Title: Bos taurus ELMO domain-containing protein 2 (ELMOD2) [Q08DZ3]

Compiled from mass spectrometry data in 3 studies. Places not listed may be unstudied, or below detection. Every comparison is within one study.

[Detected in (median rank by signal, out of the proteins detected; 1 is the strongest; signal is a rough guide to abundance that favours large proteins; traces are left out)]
- myoblasts	rank 1600 of 4800 (1 study)
- soft palate epithelial cells (Bos taurus with Foot-and-mouth disease virus)	rank 1600 of 2400 (1 study)
- kidney	rank 3300 of 5200 (1 study)